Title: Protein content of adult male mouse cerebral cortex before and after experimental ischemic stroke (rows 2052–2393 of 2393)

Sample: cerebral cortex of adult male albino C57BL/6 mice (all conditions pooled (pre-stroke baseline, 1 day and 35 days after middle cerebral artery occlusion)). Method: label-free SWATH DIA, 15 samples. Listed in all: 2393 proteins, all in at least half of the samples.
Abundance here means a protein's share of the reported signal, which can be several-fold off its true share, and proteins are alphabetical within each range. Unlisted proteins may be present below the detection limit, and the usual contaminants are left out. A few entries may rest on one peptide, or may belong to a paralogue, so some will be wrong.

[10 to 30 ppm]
gene name	accession	description
Abca7	Q91V24	ATP-binding cassette sub-family A member 7
Abhd14b	Q8VCR7	Putative protein-lysine deacylase ABHD14B
Acbd3	Q8BMP6	Golgi resident protein GCP60
Acbd6	Q9D061	Acyl-CoA-binding domain-containing protein 6
Acot2	Q9QYR9	Acyl-coenzyme A thioesterase 2, mitochondrial
Actr10	Q9QZB7	Actin-related protein 10
Acyp1	P56376	Acylphosphatase-1
Acyp2	P56375	Acylphosphatase-2
Adck1	Q9D0L4	AarF domain-containing protein kinase 1
Adgrb1	Q3UHD1	Adhesion G protein-coupled receptor B1
Adgrl3	Q80TS3	Adhesion G protein-coupled receptor L3
Agfg2	Q80WC7	Arf-GAP domain and FG repeat-containing protein 2
Alyref	O08583	THO complex subunit 4
Ankmy2	Q3TPE9	Ankyrin repeat and MYND domain-containing protein 2
Anp32b	Q9EST5	Acidic leucine-rich nuclear phosphoprotein 32 family member B
Anpep	P97449	Aminopeptidase N
Arih1	Q9Z1K5	E3 ubiquitin-protein ligase ARIH1
Atat1	Q8K341	Alpha-tubulin N-acetyltransferase 1
Bcr	Q6PAJ1	Breakpoint cluster region protein
Cacna1b	O55017	Voltage-dependent N-type calcium channel subunit alpha-1B
Cacna2d2	Q6PHS9	Voltage-dependent calcium channel subunit alpha-2/delta-2
Cacnb4	Q8R0S4	Voltage-dependent L-type calcium channel subunit beta-4
Cavin1	O54724	Caveolae-associated protein 1
Ccdc22	Q9JIG7	Coiled-coil domain-containing protein 22
Ccdc6	D3YZP9	Coiled-coil domain-containing protein 6
Cdk18	Q04899	Cyclin-dependent kinase 18
Chchd2	Q9D1L0	Coiled-coil-helix-coiled-coil-helix domain-containing protein 2
Chm	Q9QXG2	Rab proteins geranylgeranyltransferase component A 1
Chmp4b	Q9D8B3	Charged multivesicular body protein 4b
Cirbp	P60824	Cold-inducible RNA-binding protein
Clasp1	Q80TV8	CLIP-associating protein 1
Clic4	Q9QYB1	Chloride intracellular channel protein 4
Cmtr1	Q9DBC3	Cap-specific mRNA (nucleoside-2'-O-)-methyltransferase 1
Cnot1	Q6ZQ08	CCR4-NOT transcription complex subunit 1
Copb2	O55029	Coatomer subunit beta'
Copg2	Q9QXK3	Coatomer subunit gamma-2
Coq6	Q8R1S0	Ubiquinone biosynthesis monooxygenase COQ6, mitochondrial
Cpox	P36552	Oxygen-dependent coproporphyrinogen-III oxidase, mitochondrial
Crbn	Q8C7D2	Protein cereblon
Crocc	Q8CJ40	Rootletin
Cryl1	Q99KP3	Lambda-crystallin homolog
Cryzl1	Q921W4	Quinone oxidoreductase-like protein 1
Cstb	Q62426	Cystatin-B
Ctsa	P16675	Lysosomal protective protein
Cul4a	Q3TCH7	Cullin-4A
Dbi	P31786	Acyl-CoA-binding protein
Dcps	Q9DAR7	m7GpppX diphosphatase
Ddx19a	Q61655	ATP-dependent RNA helicase DDX19A
Ddx3x	Q62167	ATP-dependent RNA helicase DDX3X
Dhodh	O35435	Dihydroorotate dehydrogenase (quinone), mitochondrial
Dhrs4	Q99LB2	Dehydrogenase/reductase SDR family member 4
Dip2a	Q8BWT5	Disco-interacting protein 2 homolog A
Dnaja4	Q9JMC3	DnaJ homolog subfamily A member 4
Dnm2	P39054	Dynamin-2
Drg2	Q9QXB9	Developmentally-regulated GTP-binding protein 2
Eef1e1	Q9D1M4	Eukaryotic translation elongation factor 1 epsilon-1
Eftud2	O08810	116 kDa U5 small nuclear ribonucleoprotein component
Eml1	Q05BC3	Echinoderm microtubule-associated protein-like 1
Enah	Q03173	Protein enabled homolog
Esyt1	Q3U7R1	Extended synaptotagmin-1
Faah	O08914	Fatty-acid amide hydrolase 1
Fsd1l	Q8BYN5	FSD1-like protein
Fto	Q8BGW1	Alpha-ketoglutarate-dependent dioxygenase FTO
Fuom	Q8R2K1	Fucose mutarotase
Fxr2	Q9WVR4	RNA-binding protein FXR2
Ggct	Q9D7X8	Gamma-glutamylcyclotransferase
Ggps1	Q9WTN0	Geranylgeranyl pyrophosphate synthase
Grik2	P39087	Glutamate receptor ionotropic, kainate 2
Grin2c	Q01098	Glutamate receptor ionotropic, NMDA 2C
Grm1	P97772	Metabotropic glutamate receptor 1
H2ac25	Q8BFU2	Histone H2A type 3
Hgs	Q99LI8	Hepatocyte growth factor-regulated tyrosine kinase substrate
Hint2	Q9D0S9	Adenosine 5'-monophosphoramidase HINT2
Hsd17b8	P50171	(3R)-3-hydroxyacyl-CoA dehydrogenase
Iba57	Q8CAK1	Iron-sulfur cluster assembly factor IBA57, mitochondrial
Ipo4	Q8VI75	Importin-4
Iqsec3	Q3TES0	IQ motif and SEC7 domain-containing protein 3
Itfg1	Q99KW9	T-cell immunomodulatory protein
Itm2c	Q91VK4	Integral membrane protein 2C
Kiaa1549	Q68FD9	UPF0606 protein KIAA1549
Kras	P32883	GTPase KRas
Lamp2	P17047	Lysosome-associated membrane glycoprotein 2
Lamtor3	O88653	Ragulator complex protein LAMTOR3
Lrrfip2	Q91WK0	Leucine-rich repeat flightless-interacting protein 2
Map1lc3a	Q91VR7	Microtubule-associated protein 1 light chain 3 alpha
Map1s	Q8C052	Microtubule-associated protein 1S
Map2k2	Q63932	Dual specificity mitogen-activated protein kinase kinase 2
Map7d1	A2AJI0	MAP7 domain-containing protein 1
Mcat	Q8R3F5	Malonyl-CoA-acyl carrier protein transacylase, mitochondrial
Mlycd	Q99J39	Malonyl-CoA decarboxylase, mitochondrial
Mri1	Q9CQT1	Methylthioribose-1-phosphate isomerase
Mrps23	Q8VE22	Small ribosomal subunit protein mS23
Mrps5	Q99N87	Small ribosomal subunit protein uS5m
Mrrf	Q9D6S7	Ribosome-recycling factor, mitochondrial
Mtmr1	Q9Z2C4	Phosphatidylinositol-3-phosphate phosphatase MTMR1
Mtmr9	Q9Z2D0	Myotubularin-related protein 9
Myg1	Q9JK81	MYG1 exonuclease
Myl9	Q9CQ19	Myosin regulatory light polypeptide 9
Nagk	Q9QZ08	N-acetyl-D-glucosamine kinase
Ndufaf2	Q59J78	NADH dehydrogenase [ubiquinone] 1 alpha subcomplex assembly factor 2
Nlrx1	Q3TL44	NLR family member X1
Nme3	Q9WV85	Nucleoside diphosphate kinase 3
Nmt1	O70310	Glycylpeptide N-tetradecanoyltransferase 1
Nrbp2	Q91V36	Nuclear receptor-binding protein 2
Nt5c2	Q3V1L4	Cytosolic purine 5'-nucleotidase
Ntng1	Q8R4G0	Netrin-G1
Nudt21	Q9CQF3	Cleavage and polyadenylation specificity factor subunit 5
Ociad1	Q9CRD0	OCIA domain-containing protein 1
Osbpl10	S4R1M9	Oxysterol-binding protein-related protein 10
Otud6b	Q8K2H2	Deubiquitinase OTUD6B
Pcbp3	P57722	Poly(rC)-binding protein 3
Pdk3	Q922H2	[Pyruvate dehydrogenase (acetyl-transferring)] kinase isozyme 3, mitochondrial
Pdpk1	Q9Z2A0	3-phosphoinositide-dependent protein kinase 1
Pex14	Q9R0A0	Peroxisomal membrane protein PEX14
Pfdn5	Q9WU28	Prefoldin subunit 5
Phaf1	Q922R1	Phagosome assembly factor 1
Pi4k2a	Q2TBE6	Phosphatidylinositol 4-kinase type 2-alpha
Pip4p1	Q3TWL2	Type 1 phosphatidylinositol 4,5-bisphosphate 4-phosphatase
Plch2	A2AP18	1-phosphatidylinositol 4,5-bisphosphate phosphodiesterase eta-2
Plxna4	Q80UG2	Plexin-A4
Plxnb1	Q8CJH3	Plexin-B1
Pnpla8	Q8K1N1	Calcium-independent phospholipase A2-gamma
Ppp6r3	Q922D4	Serine/threonine-protein phosphatase 6 regulatory subunit 3
Prdx4	O08807	Peroxiredoxin-4
Psmc4	P54775	26S proteasome regulatory subunit 6B
Psmd9	Q9CR00	26S proteasome non-ATPase regulatory subunit 9
Ptprg	Q05909	Receptor-type tyrosine-protein phosphatase gamma
Q8C3W1	Q8C3W1	Uncharacterized protein C1orf198 homolog
Q9CYI0	Q9CYI0	Protein Njmu-R1
Q9D9H8	Q9D9H8	Mitochondrial protein C2orf69 homolog
Rab15	Q8K386	Ras-related protein Rab-15
Rabgef1	Q9JM13	Rab5 GDP/GTP exchange factor
Rabggtb	P53612	Geranylgeranyl transferase type-2 subunit beta
Ranbp9	P69566	Ran-binding protein 9
Rars2	Q3U186	Probable arginine--tRNA ligase, mitochondrial
Rbm3	O89086	RNA-binding protein 3
Rgs12	Q8CGE9	Regulator of G-protein signaling 12
Rnps1	Q99M28	RNA-binding protein with serine-rich domain 1
Rp2	Q9EPK2	Protein XRP2
Rras2	P62071	Ras-related protein R-Ras2
Rundc3a	O08576	RUN domain-containing protein 3A
S100b	P50114	Protein S100-B
Sdhc	Q9CZB0	Succinate dehydrogenase cytochrome b560 subunit, mitochondrial
Slc16a1	P53986	Monocarboxylate transporter 1
Slc23a2	Q9EPR4	Solute carrier family 23 member 2
Slc25a23	Q6GQS1	Mitochondrial adenyl nucleotide antiporter SLC25A23
Slc25a40	Q8BGP6	Mitochondrial glutathione transporter SLC25A40
Slc25a46	Q9CQS4	Mitochondrial outer membrane protein SLC25A46
Slc30a1	Q60738	Proton-coupled zinc antiporter SLC30A1
Slc44a2	Q8BY89	Choline transporter-like protein 2
Smarcc2	Q6PDG5	SWI/SNF complex subunit SMARCC2
Snph	Q80U23	Syntaphilin
Snx24	Q9CRB0	Sorting nexin-24
Srprb	P47758	Signal recognition particle receptor subunit beta
Stard10	Q9JMD3	START domain-containing protein 10
Stk24	Q99KH8	Serine/threonine-protein kinase 24
Strbp	Q91WM1	Spermatid perinuclear RNA-binding protein
Stub1	Q9WUD1	E3 ubiquitin-protein ligase CHIP
Stx16	Q8BVI5	Syntaxin-16
Thumpd1	Q99J36	THUMP domain-containing protein 1
Tmem163	Q8C996	Transmembrane protein 163
Tomm40l	Q9CZR3	Mitochondrial import receptor subunit TOM40B
Tomm5	B1AXP6	Mitochondrial import receptor subunit TOM5 homolog
Top2b	Q64511	DNA topoisomerase 2-beta
Trappc5	Q9CQA1	Trafficking protein particle complex subunit 5
Trim32	Q8CH72	E3 ubiquitin-protein ligase TRIM32
Trio	Q0KL02	Triple functional domain protein
Tsg101	Q61187	Tumor susceptibility gene 101 protein
Tsnax	Q9QZE7	Translin-associated protein X
Ttpal	Q9D3D0	Alpha-tocopherol transfer protein-like
Txndc5	Q91W90	Thioredoxin domain-containing protein 5
Ube2o	Q6ZPJ3	(E3-independent) E2 ubiquitin-conjugating enzyme UBE2O
Uchl5	Q9WUP7	Ubiquitin carboxyl-terminal hydrolase isozyme L5
Upf1	Q9EPU0	Regulator of nonsense transcripts 1
Usp11	Q99K46	Ubiquitin carboxyl-terminal hydrolase 11
Vcpip1	Q8CDG3	Deubiquitinating protein VCPIP1
Vps28	Q9D1C8	Vacuolar protein sorting-associated protein 28 homolog
Vps36	Q91XD6	Vacuolar protein-sorting-associated protein 36
Wdr54	Q9R0D8	WD repeat-containing protein 54
Ythdf3	Q8BYK6	YTH domain-containing family protein 3

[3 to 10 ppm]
gene name	protein id	description
Acap2	Q6ZQK5	Arf-GAP with coiled-coil, ANK repeat and PH domain-containing protein 2
Acin1	Q9JIX8	Apoptotic chromatin condensation inducer in the nucleus
Acp2	P24638	Lysosomal acid phosphatase
Acsf3	Q3URE1	Malonate--CoA ligase ACSF3, mitochondrial
Acsl4	Q9QUJ7	Long-chain-fatty-acid--CoA ligase 4
Afdn	Q9QZQ1	Afadin
Afg1l	Q3V384	AFG1-like ATPase
Agfg1	Q8K2K6	Arf-GAP domain and FG repeat-containing protein 1
Agpat4	Q8K4X7	1-acyl-sn-glycerol-3-phosphate acyltransferase delta
Agtpbp1	Q641K1	Cytosolic carboxypeptidase 1
Arl5a	Q80ZU0	ADP-ribosylation factor-like protein 5A
Armc6	Q8BNU0	Armadillo repeat-containing protein 6
Asic1	Q6NXK8	Acid-sensing ion channel 1
Atg9a	Q68FE2	Autophagy-related protein 9A
Atpaf1	Q811I0	ATP synthase mitochondrial F1 complex assembly factor 1
Calcoco1	Q8CGU1	Calcium-binding and coiled-coil domain-containing protein 1
Cbr4	Q91VT4	3-oxoacyl-[acyl-carrier-protein] reductase
Ccdc51	Q3URS9	Mitochondrial potassium channel
Ccdc88a	Q5SNZ0	Girdin
Cdkl5	Q3UTQ8	Cyclin-dependent kinase-like 5
Cdv3	Q4VAA2	Protein CDV3
Chtop	Q9CY57	Chromatin target of PRMT1 protein
Clptm1l	Q8BXA5	Lipid scramblase CLPTM1L
Cnn3	Q9DAW9	Calponin-3
Cope	O89079	Coatomer subunit epsilon
Cpd	O89001	Carboxypeptidase D
Cpne2	P59108	Copine-2
Cpne7	Q0VE82	Copine-7
Cpsf6	Q6NVF9	Cleavage and polyadenylation specificity factor subunit 6
Ctnnbl1	Q9CWL8	Beta-catenin-like protein 1
Ctsz	Q9WUU7	Cathepsin Z
Ddah2	Q99LD8	Putative hydrolase DDAH2
Ddx42	Q810A7	ATP-dependent RNA helicase DDX42
Diaph1	O08808	Protein diaphanous homolog 1
Dock3	Q8CIQ7	Dedicator of cytokinesis protein 3
Dpm1	O70152	Dolichol-phosphate mannosyltransferase subunit 1
Dync1i2	O88487	Cytoplasmic dynein 1 intermediate chain 2
Eif1ax	Q8BMJ3	Eukaryotic translation initiation factor 1A, X-chromosomal
Eif4g2	Q62448	Eukaryotic translation initiation factor 4 gamma 2
Evl	P70429	Ena/VASP-like protein
Exd2	Q8VEG4	Exonuclease 3'-5' domain-containing protein 2
Faf2	Q3TDN2	FAS-associated factor 2
G3bp2	P97379	Ras GTPase-activating protein-binding protein 2
Golga2	Q921M4	Golgin subfamily A member 2
Gpx1	P11352	Glutathione peroxidase 1
Grin2a	P35436	Glutamate receptor ionotropic, NMDA 2A
Hace1	Q3U0D9	E3 ubiquitin-protein ligase HACE1
Hectd3	Q3U487	E3 ubiquitin-protein ligase HECTD3
Hexb	P20060	Beta-hexosaminidase subunit beta
Hnrnpul1	Q8VDM6	Heterogeneous nuclear ribonucleoprotein U-like protein 1
Hsd11b1	P50172	11-beta-hydroxysteroid dehydrogenase 1
Htt	P42859	Huntingtin
Inpp5j	P59644	Phosphatidylinositol 4,5-bisphosphate 5-phosphatase A
Kcnj3	P63250	G protein-activated inward rectifier potassium channel 1
Kifc2	O08672	Kinesin-like protein KIFC2
Ktn1	Q61595	Kinectin
Lmtk3	Q5XJV6	Serine/threonine-protein kinase LMTK3
Lrrc8a	Q80WG5	Volume-regulated anion channel subunit LRRC8A
Lsm2	O35900	U6 snRNA-associated Sm-like protein LSm2
Luc7l2	Q7TNC4	Putative RNA-binding protein Luc7-like 2
Lzts3	A2AHG0	Leucine zipper putative tumor suppressor 3
M6pr	P24668	Cation-dependent mannose-6-phosphate receptor
Mboat7	Q8CHK3	Membrane-bound acylglycerophosphatidylinositol O-acyltransferase MBOAT7
Metap2	O08663	Methionine aminopeptidase 2
Mpp3	O88910	MAGUK p55 subfamily member 3
Mrpl38	Q8K2M0	Large ribosomal subunit protein mL38
Mta2	Q9R190	Metastasis-associated protein MTA2
Necap2	Q9D1J1	Adaptin ear-binding coat-associated protein 2
Nrde2	Q80XC6	Nuclear exosome regulator NRDE2
Nt5m	Q8VCE6	5'(3')-deoxyribonucleotidase, mitochondrial
Opalin	Q7M750	Opalin
Oplah	Q8K010	5-oxoprolinase
Osbpl2	Q8BX94	Oxysterol-binding protein-related protein 2
Pfdn2	O70591	Prefoldin subunit 2
Pgm3	Q9CYR6	Phosphoacetylglucosamine mutase
Pik3c3	Q6PF93	Phosphatidylinositol 3-kinase catalytic subunit type 3
Pik3ca	P42337	Phosphatidylinositol 4,5-bisphosphate 3-kinase catalytic subunit alpha isoform
Pitpnm2	Q6ZPQ6	Membrane-associated phosphatidylinositol transfer protein 2
Plppr4	Q7TME0	Phospholipid phosphatase-related protein type 4
Plxnd1	Q3UH93	Plexin-D1
Polr2h	Q923G2	DNA-directed RNA polymerases I, II, and III subunit RPABC3
Pon2	Q62086	Serum paraoxonase/arylesterase 2
Ppp1r1b	Q60829	Protein phosphatase 1 regulatory subunit 1B
Ppp1r2	Q9DCL8	Protein phosphatase inhibitor 2
Psme2	P97372	Proteasome activator complex subunit 2
Ptms	Q9D0J8	Parathymosin
Ptpn23	Q6PB44	Tyrosine-protein phosphatase non-receptor type 23
Purg	Q8R4E6	Purine-rich element-binding protein gamma
Qars1	Q8BML9	Glutamine--tRNA ligase
Qki	Q9QYS9	KH domain-containing RNA-binding protein QKI
Rab27b	Q99P58	Ras-related protein Rab-27B
Rab2b	P59279	Ras-related protein Rab-2B
Rab3gap1	Q80UJ7	Rab3 GTPase-activating protein catalytic subunit
Rap1b	Q99JI6	Ras-related protein Rap-1b
Rapgef4	Q9EQZ6	Rap guanine nucleotide exchange factor 4
Rbm8a	Q9CWZ3	RNA-binding protein 8A
Reep1	Q8BGH4	Receptor expression-enhancing protein 1
Rnf11	Q9QYK7	RING finger protein 11
Rnf214	Q8BFU3	RING finger protein 214
Rpl36a	P83882	Large ribosomal subunit protein eL42
RtcA	Q9D7H3	RNA 3'-terminal phosphate cyclase
Rwdd1	Q9CQK7	RWD domain-containing protein 1
Sap18	O55128	Histone deacetylase complex subunit SAP18
Sarm1	Q6PDS3	NAD(+) hydrolase SARM1
Scarb2	O35114	Lysosome membrane protein 2
Sema7a	Q9QUR8	Semaphorin-7A
Serpini1	O35684	Neuroserpin
Sestd1	Q80UK0	SEC14 domain and spectrin repeat-containing protein 1
Sf3a1	Q8K4Z5	Splicing factor 3A subunit 1
Slc20a2	Q80UP8	Sodium-dependent phosphate transporter 2
Slc4a3	P16283	Anion exchange protein 3
Slc4a7	Q8BTY2	Sodium bicarbonate cotransporter 3
Slmap	Q3URD3	Sarcolemmal membrane-associated protein
Snrnp70	Q62376	U1 small nuclear ribonucleoprotein 70 kDa
Snrpf	P62307	Small nuclear ribonucleoprotein F
Sorcs2	Q9EPR5	VPS10 domain-containing receptor SorCS2
Sparcl1	P70663	SPARC-like protein 1
Spata2l	Q8BNN1	Spermatogenesis-associated protein 2-like protein
Spcs2	Q9CYN2	Signal peptidase complex subunit 2
Specc1	Q5SXY1	Cytospin-B
Srp14	P16254	Signal recognition particle 14 kDa protein
Strip1	Q8C079	Striatin-interacting protein 1
Stxbp3	Q60770	Syntaxin-binding protein 3
Sv2c	Q69ZS6	Synaptic vesicle glycoprotein 2C
Svip	Q3UZP4	Small VCP/p97-interacting protein
Tagln	P37804	Transgelin
Tanc2	A2A690	Protein TANC2
Taok1	Q5F2E8	Serine/threonine-protein kinase TAO1
Tbc1d17	Q8BYH7	TBC1 domain family member 17
Tcp11l1	Q8BTG3	T-complex protein 11-like protein 1
Timm10b	Q9WV96	Mitochondrial import inner membrane translocase subunit Tim10 B
Tiprl	Q8BH58	TIP41-like protein
Trappc11	B2RXC1	Trafficking protein particle complex subunit 11
Trp53i11	Q4QQM4	Tumor protein p53-inducible protein 11
Ttyh3	Q6P5F7	Protein tweety homolog 3
Tubgcp2	Q921G8	Gamma-tubulin complex component 2
Uap1l1	Q3TW96	UDP-N-acetylhexosamine pyrophosphorylase-like protein 1
Ube4a	E9Q735	Ubiquitin conjugation factor E4 A
Vps39	Q8R5L3	Vam6/Vps39-like protein
Vwa5a	Q99KC8	von Willebrand factor A domain-containing protein 5A
Wdr26	Q8C6G8	WD repeat-containing protein 26
Zc3h15	Q3TIV5	Zinc finger CCCH domain-containing protein 15
Zfpl1	Q9DB43	Zinc finger protein-like 1

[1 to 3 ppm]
symbol	protein id	protein
Arhgap35	Q91YM2	Rho GTPase-activating protein 35
Becn1	O88597	Beclin-1
Cacna1a	P97445	Voltage-dependent P/Q-type calcium channel subunit alpha-1A
Clic1	Q9Z1Q5	Chloride intracellular channel protein 1
Ehbp1	Q69ZW3	EH domain-binding protein 1
Epg5	Q80TA9	Ectopic P granules protein 5 homolog
Fn3k	Q9ER35	Fructosamine-3-kinase
Golph3	Q9CRA5	Golgi phosphoprotein 3
Lactb	Q9EP89	Serine beta-lactamase-like protein LACTB, mitochondrial
Mal	O09198	Myelin and lymphocyte protein
Marchf5	Q3KNM2	E3 ubiquitin-protein ligase MARCHF5
Mrpl10	Q3TBW2	Large ribosomal subunit protein uL10m
Mt3	P28184	Metallothionein-3
Myo1c	Q9WTI7	Unconventional myosin-Ic
Ncbp1	Q3UYV9	Nuclear cap-binding protein subunit 1
Prex1	Q69ZK0	Phosphatidylinositol 3,4,5-trisphosphate-dependent Rac exchanger 1 protein
Slk	O54988	STE20-like serine/threonine-protein kinase
Trappc12	Q8K2L8	Trafficking protein particle complex subunit 12
Ttbk1	Q6PCN3	Tau-tubulin kinase 1